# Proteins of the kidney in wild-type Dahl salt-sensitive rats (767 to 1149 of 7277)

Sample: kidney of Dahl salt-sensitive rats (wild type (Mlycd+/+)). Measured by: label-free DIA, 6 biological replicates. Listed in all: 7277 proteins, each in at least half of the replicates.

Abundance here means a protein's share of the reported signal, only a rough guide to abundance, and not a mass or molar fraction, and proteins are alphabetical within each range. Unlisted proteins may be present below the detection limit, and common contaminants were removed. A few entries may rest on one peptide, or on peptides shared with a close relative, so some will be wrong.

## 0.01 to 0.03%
• A0A0G2KA82
• A0A8I5ZMB4
• A0A8I5ZNE7
• A0A8I5ZR44
• A0A8I5ZU65
• A0A8I6ANC4
• A0A8J8XL70
• A0A8J8YPS9
• A1A5S4
• Aass – Alpha-aminoadipic semialdehyde synthase, mitochondrial [A2VCW9]
• Abcd3 – ATP-binding cassette sub-family D member 3 [P16970]
• Acmsd – 2-amino-3-carboxymuconate-6-semialdehyde decarboxylase [Q8R5M5]
• Acp2 – Lysosomal acid phosphatase [P20611]
• Acsf2 – Medium-chain acyl-CoA ligase ACSF2, mitochondrial [Q499N5]
• Acsf3 – Acyl-CoA synthetase family member 3 [D3ZUX7]
• Acsl6 – Long-chain-fatty-acid--CoA ligase 6 [P33124]
• Acss2 – Propionate--CoA ligase [A0A8I6GJ11]
• Ada – Adenosine deaminase [Q920P6]
• Adhfe1 – Hydroxyacid-oxoacid transhydrogenase, mitochondrial [Q4QQW3]
• Adk – Adenosine kinase [Q64640]
• Afdn – Afadin [O35889]
• Agt – Angiotensinogen [P01015]
• Ak1 – Adenylate kinase isoenzyme 1 [P39069]
• Akap2 – A-kinase anchor protein 2 [Q5U301]
• Akr1c1 – Aldo-keto reductase family 1, member C1 [Q3MHS3]
• Akr7a2 – Aflatoxin B1 aldehyde reductase member 2 [Q8CG45]
• Aldh16a1 – Aldehyde dehydrogenase family 16 member A1 [Q3T1L0]
• Aldh1l2 – 10-formyltetrahydrofolate dehydrogenase [A0A8I5ZRH3]
• Aldoc – Fructose-bisphosphate aldolase C [P09117]
• Alyref – Aly/REF export factor [M0RBB1]
• Anp32b – Acidic leucine-rich nuclear phosphoprotein 32 family member B [Q9EST6]
• Anxa3 – Annexin A3 [P14669]
• Anxa7 – Annexin [Q6IRJ7]
• Aox3 – Aldehyde oxidase 3 [Q5QE80]
• Ap1b1 – AP-1 complex subunit beta-1 [P52303]
• Ap2s1 – AP-2 complex subunit sigma [P62744]
• Api5 – Apoptosis inhibitor 5 [B1WC49]
• Apoa1 – Apolipoprotein A-I [P04639]
• Arf6 – ADP-ribosylation factor 6 [P62332]
• Arhgef4 – Rho guanine nucleotide exchange factor 4 [D3ZKB4]
• Arl8a – ADP-ribosylation factor like GTPase 8A [D3ZPP2]
• Arpc1b – Actin-related protein 2/3 complex subunit 1B [O88656]
• Arpc5 – Actin-related protein 2/3 complex subunit 5 [Q4KLF8]
• Asah1 – Acid ceramidase [Q6P7S1]
• Aspa – Aspartoacylase [Q9R1T5]
• Atad2 – ATPase family AAA domain-containing protein 2 [A0A8I5ZNS1]
• Atp5f1e – ATP synthase F(1) complex subunit epsilon, mitochondrial [P29418]
• B0K013
• B2RZB7
• B5DFB2
• Bcam – Basal cell adhesion molecule [Q9ESS6]
• Bcat2 – Branched-chain-amino-acid aminotransferase, mitochondrial [O35854]
• Bgn – Biglycan [P47853]
• Ca4 – Carbonic anhydrase 4 [P48284]
• Cacna1b – Voltage-dependent N-type calcium channel subunit alpha-1B [Q02294]
• Cand1 – Cullin-associated NEDD8-dissociated protein 1 [P97536]
• Capn2 – Calpain-2 catalytic subunit [Q07009]
• Capns1 – Calpain small subunit 1 [Q64537]
• Cbr1 – Carbonyl reductase [NADPH] 1 [P47727]
• Cdc37 – Hsp90 co-chaperone Cdc37 [Q63692]
• Cdc42 – Cell division control protein 42 homolog [Q8CFN2]
• Cdhr5 – Cadherin-related family member 5 [Q9JIK1]
• Cers2 – Ceramide synthase 2 [G3V8V4]
• Ces2f – Carboxylic ester hydrolase [A0A8L2QL41]
• Cgnl1 – Cingulin-like 1 [D4A3V5]
• Chp1 – Calcineurin B homologous protein 1 [P61023]
• Cisd2 – CDGSH iron sulfur domain 2 [D4AAE9]
• Ckap4 – Cytoskeleton-associated protein 4 [D3ZH41]
• Cltrn – Collectrin [Q9ESG3]
• Cluh – Clustered mitochondria protein homolog [A0A0U1RRV5]
• Cmas – N-acylneuraminate cytidylyltransferase [P69060]
• Cnn3 – Calponin-3 [P37397]
• Copb1 – Coatomer subunit beta [P23514]
• Copg1 – Coatomer subunit gamma-1 [Q4AEF8]
• Cops4 – COP9 signalosome complex subunit 4 [Q68FS2]
• Cops7a – COP9 signalosome subunit 7A [A0A8I5ZU93]
• Coro1b – Coronin-1B [O89046]
• Cox18 – Cytochrome c oxidase assembly factor COX18 [D4A568]
• Cox7a2 – Cytochrome c oxidase subunit 7A2, mitochondrial [P35171]
• Cpne3 – Copine 3 [D3ZLA3]
• Cpped1 – Serine/threonine-protein phosphatase CPPED1 [Q66H71]
• Cpt1a – Carnitine O-palmitoyltransferase 1, liver isoform [P32198]
• Cse1l – Exportin-2 [D3ZPR0]
• Csnk2a1 – Casein kinase II subunit alpha [P19139]
• Ctnna1 – Catenin alpha-1 [Q5U302]
• Ctnnd1 – Catenin delta 1 [A0A0G2JXM1]
• Ctsb – Cathepsin B [P00787]
• Cyb5r3 – NADH-cytochrome b5 reductase 3 [P20070]
• Cygb – Cytoglobin [Q921A4]
• Cyp4a12 – Cytochrome P450 4A12 [P24464]
• D2hgdh – D-2-hydroxyglutarate dehydrogenase, mitochondrial [P84850]
• D3ZV91
• Dars1 – Aspartate--tRNA ligase, cytoplasmic [P15178]
• Dbnl – Drebrin-like protein [Q9JHL4]
• Dctn1 – Dynactin subunit 1 [P28023]
• Dctn2 – Dynactin subunit 2 [Q6AYH5]
• Ddah2 – Putative hydrolase DDAH2 [Q6MG60]
• Ddost – Dolichyl-diphosphooligosaccharide--protein glycosyltransferase 48 kDa subunit [Q641Y0]
• Ddx1 – ATP-dependent RNA helicase DDX1 [Q641Y8]
• Ddx3x – RNA helicase [D4ADE8]
• Ddx6 – Probable ATP-dependent RNA helicase DDX6 [D3ZD73]
• Des – Desmin [P48675]
• Dglucy – D-glutamate cyclase, mitochondrial [D4A9W3]
• Dhrs4 – Dehydrogenase/reductase SDR family member 4 [Q8VID1]
• Dhx9 – ATP-dependent RNA helicase A [A0A8I6ABZ7]
• Dnaja2 – DnaJ homolog subfamily A member 2 [O35824]
• Dnajc13 – DnaJ heat shock protein family (Hsp40) member C13 [A0A8I6AFJ7]
• Dnm1l – Dynamin-1-like protein [O35303]
• Dpp3 – Dipeptidyl peptidase 3 [O55096]
• Dync1li1 – Cytoplasmic dynein 1 light intermediate chain 1 [Q9QXU8]
• Echdc1 – Ethylmalonyl-CoA decarboxylase [Q6AYG5]
• Edf1 – Endothelial differentiation-related factor 1 [P69736]
• Eea1 – Early endosome antigen 1 [A0A8I5ZV67]
• Eef1d – Elongation factor 1-delta [Q68FR9]
• Eef1g – Elongation factor 1-gamma [Q68FR6]
• Eftud2 – 116 kDa U5 small nuclear ribonucleoprotein component [F1LM66]
• Ehd3 – EH domain-containing protein 3 [Q8R491]
• Eif3c – Eukaryotic translation initiation factor 3 subunit C [B5DFC8]
• Eif3g – Eukaryotic translation initiation factor 3 subunit G [Q5RK09]
• Eif3j – Eukaryotic translation initiation factor 3 subunit J [A0JPM9]
• Eif3k – Eukaryotic translation initiation factor 3 subunit K [A0A8I5ZX76]
• Eif3l – Eukaryotic translation initiation factor 3 subunit L [G3V7G9]
• Eif5a – Eukaryotic translation initiation factor 5A-1 [Q3T1J1]
• Elavl1 – ELAV-like protein 1 [B5DF91]
• Eno3 – Beta-enolase [P15429]
• Enpp6 – Glycerophosphocholine cholinephosphodiesterase ENPP6 [B0BND0]
• ENSRNOG00000063412 – Small nuclear ribonucleoprotein E [A0A8I6AHB2]
• Entpd5 – Ectonucleoside triphosphate diphosphohydrolase 5 [Q6P6S9]
• F7F9K9
• Fabp5 – Fatty acid-binding protein 5 [P55053]
• Farsb – Phenylalanine--tRNA ligase beta subunit [Q68FT7]
• Fbh1 – F-box DNA helicase 1 [F1M298]
• Fga – Fibrinogen alpha chain [P06399]
• Fhl2 – Four and a half LIM domains protein 2 [O35115]
• Fkbp1a – Peptidyl-prolyl cis-trans isomerase FKBP1A [Q62658]
• Flot1 – Flotillin-1 [Q9Z1E1]
• Fmo4 – Dimethylaniline monooxygenase [N-oxide-forming] 4 [Q8K4B7]
• Frrs1 – Ferric-chelate reductase 1 [A0A8I6A2I6]
• Fubp1 – Far upstream element-binding protein 1 [Q32PX7]
• Galk2 – N-acetylgalactosamine kinase [Q5XIG6]
• Gars1 – Glycine--tRNA ligase [Q5I0G4]
• Gba3 – Cytosolic beta-glucosidase [A0A0G2JVP8]
• Gc – Vitamin D-binding protein [P04276]
• Gda – Guanine deaminase [Q9WTT6]
• Get3 – ATPase Get3 [G3V9T7]
• Gfm1 – Elongation factor G, mitochondrial [Q07803]
• Ghitm – Growth hormone-inducible transmembrane protein [Q5XIA8]
• Gipc2 – PDZ domain-containing protein GIPC2 [Q498D9]
• Glb1 – Beta-galactosidase [D3ZUM4]
• Glo1 – Lactoylglutathione lyase [Q6P7Q4]
• Glul – Glutamine synthetase [P09606]
• Gmfb – Glia maturation factor beta [Q63228]
• Gnai2 – Guanine nucleotide-binding protein G(i) subunit alpha-2 [P04897]
• Gnas – Guanine nucleotide-binding protein G(s) subunit alpha isoforms XLas [Q63803]
• Gpd1l – Glycerol-3-phosphate dehydrogenase [NAD(+)] [D3ZAP9]
• Gpx4 – Phospholipid hydroperoxide glutathione peroxidase [P36970]
• Grk4/Grk6 – G protein-coupled receptor kinase 4 [P70507]
• Gsr – Glutathione reductase [P70619]
• Gstk1 – Glutathione S-transferase kappa 1 [P24473]
• Gstm4 – Glutathione S-transferase Mu 4 [Q5BK56]
• Gstt2 – Glutathione S-transferase theta-2 [P30713]
• Gucy1a1 – Guanylate cyclase soluble subunit alpha-1 [P19686]
• H1-4 – Histone H1.4 [P15865]
• Hars1 – Histidine--tRNA ligase, cytoplasmic [A0A8J8YFS5]
• Hdgf – Hepatoma-derived growth factor [Q8VHK7]
• Hk1 – Hexokinase-1 [P05708]
• Hnrnpa1 – Heterogeneous nuclear ribonucleoprotein A1 [P04256]
• Hnrnpc – Heterogeneous nuclear ribonucleoprotein C [G3V9R8]
• Hnrnpm – Heterogeneous nuclear ribonucleoprotein M [Q62826]
• Hspa12a – Heat shock 70 kDa protein 12A [A0A8I6A691]
• Hsph1 – Heat shock protein 105 kDa [Q66HA8]
• Hyi – Putative hydroxypyruvate isomerase [F1LZJ4]
• Hyou1 – Hypoxia up-regulated protein 1 [Q63617]
• Icam2 – Intercellular adhesion molecule 2 [Q6AXM6]
• Igfbp7 – Insulin-like growth factor binding protein 7 [F1M9B2]
• Ilk – Scaffold protein ILK [Q99J82]
• Inmt – Indolethylamine N-methyltransferase [D3ZNJ5]
• Ist1 – IST1 homolog [Q568Z6]
• Itga1 – Integrin alpha-1 [P18614]
• Itga6 – Integrin subunit alpha 6 [G3V667]
• Keg1 – Glycine N-acyltransferase-like protein Keg1 [Q9Z2Y0]
• Khsrp – Far upstream element-binding protein 2 [Q99PF5]
• Kif5b – Kinesin-1 heavy chain [Q2PQA9]
• Klhdc7a – Kelch domain containing 7A [M0R439]
• Kmo – Kynurenine 3-monooxygenase [O88867]
• Kpnb1 – Importin subunit beta-1 [P52296]
• Krt18 – Keratin, type I cytoskeletal 18 [Q5BJY9]
• Krt19 – Keratin, type I cytoskeletal 19 [Q63279]
• L2hgdh – L-2-hydroxyglutarate dehydrogenase, mitochondrial [D3ZVS2]
• Lactb – Serine beta-lactamase-like protein LACTB, mitochondrial [D3ZFJ6]
• Lama1 – Basement membrane-specific heparan sulfate proteoglycan core protein [D4A409]
• Ldhd – Probable D-lactate dehydrogenase, mitochondrial [A0A0G2K1W9]
• Lgals1 – Galectin-1 [P11762]
• Lgmn – Legumain [Q9R0J8]
• Lin7c – Protein lin-7 homolog C [Q792I0]
• Lmnb1 – Lamin-B1 [P70615]
• Lmnb2 – Lamin B2 [D3ZLC1]
• LOC120094308 – NADH dehydrogenase [ubiquinone] 1 beta subcomplex subunit 4 [A0A8I6APG8]
• Lrba – Lipopolysaccharide-responsive and beige-like anchor protein [A0A0G2JYR4]
• Lsm7 – U6 snRNA-associated Sm-like protein LSm7 [A0A8I5ZMR4]
• Lta4h – Leukotriene A-4 hydrolase [P30349]
• Lum – Lumican [P51886]
• Lyrm4 – LYR motif containing 4 [D3ZYM7]
• M0RD03
• M6pr – Cation-dependent mannose-6-phosphate receptor [Q6AY20]
• Mal2 – MAL2A [Q7TPB7]
• Maoa – Amine oxidase [flavin-containing] A [P21396]
• Map2k1 – Dual specificity mitogen-activated protein kinase kinase 1 [Q01986]
• Map4 – Microtubule-associated protein 4 [Q5M7W5]
• Mapre1 – Microtubule-associated protein RP/EB family member 1 [Q66HR2]
• Mapt – Microtubule-associated protein tau [P19332]
• Mars1 – Methionine--tRNA ligase, cytoplasmic [D3Z941]
• Mat2b – Methionine adenosyltransferase 2 subunit beta [Q5U2R0]
• Matr3 – Matrin-3 [P43244]
• Me1 – NADP-dependent malic enzyme [P13697]
• Mep1a – Meprin A subunit alpha [Q64230]
• Mgll – Monoglyceride lipase [Q8R431]
• Mlec – Malectin [Q5FVQ4]
• Mpc1 – Mitochondrial pyruvate carrier 1 [P63031]
• Mrpl12 – Large ribosomal subunit protein bL12m [D3ZXF9]
• Mt-nd4 – NADH-ubiquinone oxidoreductase chain 4 [P05508]
• Mtdh – Protein LYRIC [Q9Z1W6]
• Mtx2 – Metaxin 2 [Q5U1Z9]
• Mug6 – C3 and PZP-like, alpha-2-macroglobulin domain containing 8 [A0A8I6AG69]
• Myh14 – Myosin heavy chain 14 [F1LNF0]
• Myl6bl1 – Myosin light chain 6B like 1 [D3ZHA7]
• Myl9 – Myosin regulatory light polypeptide 9 [Q64122]
• Myo1c – Unconventional myosin-Ic [Q63355]
• Myof – Myoferlin [A0A8I5ZNP5]
• Naalad2 – N-acetylated-alpha-linked acidic dipeptidase 2 [D4A2Y7]
• Naca – Nascent polypeptide associated complex subunit alpha [M0R9L0]
• Naprt – Nicotinate phosphoribosyltransferase [Q6XQN1]
• Nat8 – N-acetyltransferase 8 [Q9QXT3]
• Nat8b – N-acetyltransferase 8B [Q9JIY6]
• Ndufa12 – NADH dehydrogenase [ubiquinone] 1 alpha subcomplex subunit 12 [F1LXA0]
• Ndufa3-ps3 – NADH dehydrogenase [ubiquinone] 1 alpha subcomplex subunit 3 [M0RB63]
• Ndufa5 – NADH dehydrogenase [ubiquinone] 1 alpha subcomplex subunit 5 [Q63362]
• Ndufb11 – NADH dehydrogenase [ubiquinone] 1 beta subcomplex subunit 11, mitochondrial [D4A7L4]
• Ndufb5 – NADH dehydrogenase [ubiquinone] 1 beta subcomplex subunit 5, mitochondrial [D4A565]
• Nedd8 – Ubiquitin-like protein NEDD8 [Q71UE8]
• Nid1 – Nidogen-1 [P08460]
• Nid2 – Nidogen-2 [B5DFC9]
• Nme1 – Nucleoside diphosphate kinase A [Q05982]
• Nme3 – Nucleoside diphosphate kinase [G3V816]
• Nomo1 – Nodal modulator 1 [A0A8I5ZY21]
• Npl – N-acetylneuraminate lyase [Q66H59]
• Nsf – Vesicle-fusing ATPase [Q9QUL6]
• Nucb1 – Nucleobindin-1 [Q63083]
• Nudc – Nuclear migration protein nudC [Q63525]
• Opa1 – Dynamin-like GTPase OPA1, mitochondrial [Q2TA68]
• Ostf1 – Osteoclast-stimulating factor 1 [Q6P686]
• Pafah1b1 – Platelet-activating factor acetylhydrolase IB subunit alpha [P63004]
• Pafah1b2 – Platelet-activating factor acetylhydrolase IB subunit alpha2 [O35264]
• Paics – Bifunctional phosphoribosylaminoimidazole carboxylase/phosphoribosylaminoimidazole succinocarboxamide synthetase [P51583]
• Pcbp2 – Poly(rC) binding protein 2 [Q6AYU2]
• Pck2 – phosphoenolpyruvate carboxykinase (GTP) [A0A8I6AH39]
• Pdcd6 – Programmed cell death protein 6 [G3V7W1]
• Pgpep1 – Pyroglutamyl-peptidase 1 [Q76IC5]
• Pgrmc2 – Membrane-associated progesterone receptor component 2 [Q5XIU9]
• Phf5a – PHD finger-like domain-containing protein 5A [P83871]
• Picalm – Phosphatidylinositol-binding clathrin assembly protein [O55012]
• Pklr – Pyruvate kinase PKLR [P12928]
• Pmm2 – Phosphomannomutase [F7F1X7]
• Pmpcb – Mitochondrial-processing peptidase subunit beta [Q03346]
• Por – NADPH--cytochrome P450 reductase [P00388]
• Ppcs – Phosphopantothenate--cysteine ligase [D4A6X7]
• Ppid – Peptidyl-prolyl cis-trans isomerase D [Q6DGG0]
• Ppm1b – Protein phosphatase 1B [P35815]
• Ppp1ca – Serine/threonine-protein phosphatase PP1-alpha catalytic subunit [P62138]
• Ppp1cc – Serine/threonine-protein phosphatase PP1-gamma catalytic subunit [P63088]
• Prelp – Prolargin [Q9EQP5]
• Prkar1a – cAMP-dependent protein kinase type I-alpha regulatory subunit [P09456]
• Prpf19 – Pre-mRNA-processing factor 19 [Q9JMJ4]
• Prxl2b – Prostamide/prostaglandin F synthase [D3ZVR7]
• Psap – Prosaposin [P10960]
• Psma3 – Proteasome subunit alpha type-3 [P18422]
• Psma5 – Proteasome subunit alpha type-5 [P34064]
• Psma6 – Proteasome subunit alpha type-6 [P60901]
• Psmb3 – Proteasome subunit beta type-3 [P40112]
• Psmc2 – 26S proteasome regulatory subunit 7 [Q63347]
• Psmc4 – 26S proteasome regulatory subunit 6B [Q63570]
• Psmc5 – 26S proteasome regulatory subunit 8 [P62198]
• Psmd11 – 26S proteasome non-ATPase regulatory subunit 11 [F1LMZ8]
• Psmd13 – 26S proteasome non-ATPase regulatory subunit 13 [B0BN93]
• Psme2 – Proteasome activator complex subunit 2 [Q63798]
• Pura – Transcriptional activator protein Pur-alpha [P86252]
• Pygm – Glycogen phosphorylase, muscle form [P09812]
• Q4V8E2
• Q5PQZ9
• Q5VLR5
• Q6AXW2
• Qars1 – Glutamine--tRNA ligase [Q66H61]
• Rab11fip5 – Rab11 family-interacting protein 5 [A0A0G2K4A0]
• Rab2a – Ras-related protein Rab-2A [P05712]
• Rad23b – UV excision repair protein RAD23 homolog B [Q4KMA2]
• Rala – Ras-related protein Ral-A [P63322]
• Rars1 – Arginine--tRNA ligase, cytoplasmic [P40329]
• Rnh1 – Ribonuclease inhibitor [P29315]
• Rpl14 – Large ribosomal subunit protein eL14 [Q63507]
• Rpl15l3 – Ribosomal protein L15 [A0A8I6A471]
• Rpl24 – Large ribosomal subunit protein eL24 [P83732]
• Rpl3 – Large ribosomal subunit protein uL3 [P21531]
• Rpl35 – Large ribosomal subunit protein uL29 [P17078]
• Rpl35a – Large ribosomal subunit protein eL33 [P04646]
• Rpl36l3 – 60S ribosomal protein L36 [D3ZZ95]
• Rplp0 – Large ribosomal subunit protein uL10 [P19945]
• Rps11 – Small ribosomal subunit protein uS17 [P62282]
• Rps14 – Small ribosomal subunit protein uS11 [P13471]
• Rps28 – Small ribosomal subunit protein eS28 [P62859]
• Rps6ka3 – Ribosomal protein S6 kinase [D3Z8E0]
• Rps8 – Small ribosomal subunit protein eS8 [P62243]
• Rras2 – RAS related 2 [Q5BJU0]
• Rufy1 – RUN and FYVE domain-containing protein 1 [F1LR42]
• Rufy3 – Protein RUFY3 [Q5FVJ0]
• S100a10 – Protein S100-A10 [P05943]
• S100a4 – Protein S100-A4 [P05942]
• Sacm1l – Phosphatidylinositol-3-phosphatase SAC1 [Q9ES21]
• Sars1 – Serine--tRNA ligase, cytoplasmic [Q6P799]
• Scly – Selenocysteine lyase [Q68FT9]
• Scyl2 – SCY1-like protein 2 [D4A1Y0]
• Sec13 – Protein SEC13 homolog [Q5XFW8]
• Sec61a1 – Protein transport protein Sec61 subunit alpha isoform 1 [P61621]
• Septin2 – Septin-2 [Q91Y81]
• Serbp1 – SERPINE1 mRNA-binding protein 1 [Q6AXS5]
• Serpina3k – Serine protease inhibitor A3K [P05545]
• Serpina3n – Serine protease inhibitor A3N [P09006]
• Serpinf2 – Serpin family F member 2 [A0A8I6AQI7]
• Set – Protein SET [Q63945]
• Sf3b1 – Splicing factor 3B subunit 1 [G3V7T6]
• Sfpq – Splicing factor proline and glutamine rich [A0A8I6GFD8]
• Sgta – Small glutamine-rich tetratricopeptide repeat-containing protein alpha [O70593]
• Sh3bgrl – SH3 domain-binding glutamic acid-rich-like protein 1 [A0A8I6GHH3]
• Slc22a2 – Solute carrier family 22 member 2 [Q9R0W2]
• Slc2a2 – Solute carrier family 2, facilitated glucose transporter member 2 [P12336]
• Slc34a1 – Sodium-dependent phosphate transport protein 2A [Q06496]
• Slc5a12 – Solute carrier family 5 member 12 [F1LWL8]
• Slirp – SRA stem-loop-interacting RNA-binding protein, mitochondrial [D4A4W6]
• Snd1 – Staphylococcal nuclease domain-containing protein 1 [Q66X93]
• Snrpd3 – Small nuclear ribonucleoprotein Sm D3 [M0R907]
• Snx6 – Sorting nexin [A0A8I5ZS69]
• Sri – ADAM metallopeptidase domain 22 [A0A8I5Y9M9]
• Srsf2 – Serine/arginine-rich splicing factor 2 [Q6PDU1]
• Srsf6 – Serine/arginine-rich splicing factor 6 [G3V6S8]
• Stmn2 – Stathmin-2 [P21818]
• Stxbp2 – Syntaxin-binding protein 2 [Q62753]
• Suclg1 – Succinate--CoA ligase [ADP/GDP-forming] subunit alpha, mitochondrial [P13086]
• Sugct – Succinyl-CoA:glutarate CoA-transferase [Q68FU4]
• Tbc1d10a – TBC1 domain family, member 10a [F7EVS3]
• Tbca – Tubulin-specific chaperone A [Q6PEC1]
• Tfg – Trafficking from ER to golgi regulator [A0A0G2K9K4]
• Timm44 – Mitochondrial import inner membrane translocase subunit TIM44 [O35094]
• Timm9 – Mitochondrial import inner membrane translocase subunit Tim9 [Q9WV97]
• Tjp1 – Tight junction protein ZO-1 [A0A0G2K2P5]
• Tmed10 – Transmembrane emp24 domain-containing protein 10 [Q63584]
• Tmed9 – Transmembrane emp24 domain-containing protein 9 [Q5I0E7]
• Tmem109 – Voltage-gated monoatomic cation channel TMEM109 [Q6AYQ4]
• Tmem33 – Transmembrane protein 33 [Q9Z142]
• Tpd52 – Tumor protein D52 [A0A0G2K865]
• Tpd52l2 – Tumor protein D54 [Q6PCT3]
• Trappc3 – Trafficking protein particle complex subunit 3 [Q5U1Z2]
• Tsg101 – Tumor susceptibility gene 101 protein [Q6IRE4]
• Tubb2a – Tubulin beta-2A chain [P85108]
• Tubb3 – Tubulin beta-3 chain [Q4QRB4]
• Txnl1 – Thioredoxin-like protein 1 [Q920J4]
• Uap1l1 – UDP-N-acetylhexosamine pyrophosphorylase-like protein 1 [B5DEH4]
• Ube2d2 – Ubiquitin-conjugating enzyme E2 D2 [P62839]
• Ube2i – SUMO-conjugating enzyme UBC9 [P63281]
• Ube2k – Ubiquitin-conjugating enzyme E2 K [A0A8I6A356]
• Ufc1 – Ubiquitin-fold modifier-conjugating enzyme 1 [Q6BBI8]
• Ugp2 – UTP--glucose-1-phosphate uridylyltransferase [A0A0G2K542]
• Ugt1a6 – UDP-glucuronosyltransferase 1A6 [P08430]
• Upf1 – Regulator of nonsense transcripts 1 [A0A0U1RS25]
• Uqcr10 – Complex III subunit 9 [B2RYX1]
• Uso1 – General vesicular transport factor p115 [P41542]
• Vapa – Vesicle-associated membrane protein-associated protein A [Q9Z270]
• Vill – Villin-like [D3Z8F1]
• Vmp1 – Vacuole membrane protein 1 [Q91ZQ0]
• Vps26a – Vacuolar protein sorting-associated protein 26A [Q6AY86]
• Vtn – Aa1018 [Q7TQ11]
• Vwa5a – von Willebrand factor A domain-containing protein 5A [Q75WE7]
• Vwa8 – von Willebrand factor A domain-containing protein 8 [A0A0G2K3W1]
• Xylb – Xylulose kinase [Q3MIF4]
• Yes1 – Tyrosine-protein kinase Yes [F1LM93]